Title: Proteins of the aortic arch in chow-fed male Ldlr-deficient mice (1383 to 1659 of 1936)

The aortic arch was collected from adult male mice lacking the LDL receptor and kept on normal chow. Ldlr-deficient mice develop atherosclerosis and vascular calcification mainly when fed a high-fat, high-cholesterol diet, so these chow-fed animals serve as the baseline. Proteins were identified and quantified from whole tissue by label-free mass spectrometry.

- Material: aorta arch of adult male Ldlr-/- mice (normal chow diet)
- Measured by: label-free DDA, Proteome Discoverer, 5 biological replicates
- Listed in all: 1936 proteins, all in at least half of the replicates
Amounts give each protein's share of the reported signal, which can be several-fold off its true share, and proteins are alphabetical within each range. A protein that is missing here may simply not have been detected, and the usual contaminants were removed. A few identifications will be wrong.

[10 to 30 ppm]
- Abcc1
- Acss1
- Add3
- Akr7a2
- Ank1
- Appl1
- Arf6
- Arih1
- Asah1
- Atp1a2
- Atp2a3
- Atxn2l
- Basp1
- C4bpa
- Cbx1
- Clint1
- Col12a1
- Cope
- Cops7a
- Cops8
- Coro1a
- Cpt1a
- Ctnnd1
- Ctsz
- Dbn1
- Diaph2
- Dnaja1
- Dync1li2
- Eif1
- Eif3d
- Eif3g
- Ezr
- Fnbp1
- Galnt2
- Gm9774
- Gmppa
- Gmppb
- Hexb
- Hgs
- Hnmt
- Hsd11b1
- Hsd17b8
- Icam1
- Inpp4a
- Inpp5a
- Islr
- Isoc2a
- Itga7
- Itih3
- Khdrbs1
- Kif13b
- Kpna3
- Lin7c
- Lox
- Loxl3
- Map2k1
- Map7d1
- Mcfd2
- Mtdh
- Mtx2
- Myl3
- Nans
- Napg
- Ncstn
- Ndrg1
- Nid2
- Nit2
- Nploc4
- Nudt4
- Pcolce
- Pdcd5
- Pdcd6
- Pdgfrb
- Pfdn4
- Pfdn5
- Pitpnb
- Pla2g4a
- Plaa
- Plxnb2
- Prmt1
- Prps1l3
- Psmd5
- Psmd6
- Purb
- Rab21
- Rab35
- Rad23a
- Rap1gds1
- Rbm8a
- Rpl10
- Rps15
- Samm50
- Serpinf2
- Setd7
- Slc16a1
- Slc1a5
- Snrpd3
- Snrpf
- Snta1
- Sparcl1
- Srp54
- Srpx2
- Steap3
- Stim1
- Stoml2
- Stt3b
- Tceal5
- Tenm3
- Tfg
- Thrap3
- Tmx3
- Tmx4
- Tnpo1
- Tom1l2
- Tpd52
- Trim47
- Ube2m
- Uchl3
- Usp9x
- Vps26b
- Zmpste24

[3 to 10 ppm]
- Abcc9
- Acat3
- Acbd3
- Actl6a
- Adss2
- Afg3l2
- Aimp2
- Akr1b10
- Alad
- Ap3d1
- Apex1
- Arf5
- Arhgef2
- Armc1
- Asl
- Atp6v1g1
- Azgp1
- Bckdha
- Bicd2
- Btf3l4
- Bub3
- C1qa
- C1qc
- Cd44
- Cdc42ep4
- Chad
- Clasp1
- Col3a1
- Col5a1
- Colgalt1
- Copz1
- Cpq
- Csde1
- Ctsa
- Dglucy
- Dhrs1
- Dnajb11
- Dst
- Ecm1
- Eef1a2
- Eif2s2
- Eif2s3x
- Eif4a3l2
- Eif4b
- Eif6
- Emc1
- Eps15
- Erap1
- Erc1
- Exoc8
- Fn3krp
- Gm3839
- Gm45808
- Gna11
- Gnai1
- Golga2
- Grcc10
- Gsk3b
- Gstm7
- H1-1
- Hectd1
- Hrg
- Hs1bp3
- Hsbp1
- Hsd17b12
- Huwe1
- Igbp1
- Igha
- Ighv1-81
- Igkv6-13
- Isg15
- Isoc1
- Klkb1
- Lama2
- Lama5
- Lamtor1
- Lrg1
- Lsm8
- Lxn
- Map6
- Mbl2
- Mcee
- Mcu
- Mdp1
- Mecr
- Mesd
- Mpi
- Mtfr1l
- Mtx1
- Mxra7
- Myo1e
- Naga
- Nars1
- Nceh1
- Nhlrc2
- Nid1
- Nmt1
- Nppa
- Nt5c3a
- Nudt21
- Nup93
- Opa1
- Pam
- Pde5a
- Pdlim2
- Pef1
- Pepd
- Pgm2
- Pgm3
- Phgdh
- Plxdc2
- Pon1
- Ppic
- Ppm1f
- Ppp2ca
- Ppp3ca
- Prpf8
- Prxl2a
- Psmd9
- Pter
- Ptgfrn
- Pycard
- Qars1
- Rmdn1
- Rpl18a
- Rps24
- Rras2
- Scarb2
- Sec24c
- Sec24d
- Septin10
- Serpina3n
- Serpina6
- Serpinb1a
- Sf3a1
- Sf3b1
- Sgca
- Sh3glb1
- Snx12
- Spcs3
- Stam
- Steap4
- Stum
- Svs2
- Syne1
- Thnsl2
- Tm9sf2
- Tnks1bp1
- Tra2b
- U2af2
- Uaca
- Ubqln2
- Upf1
- Vbp1
- Vps4b
- Wasf2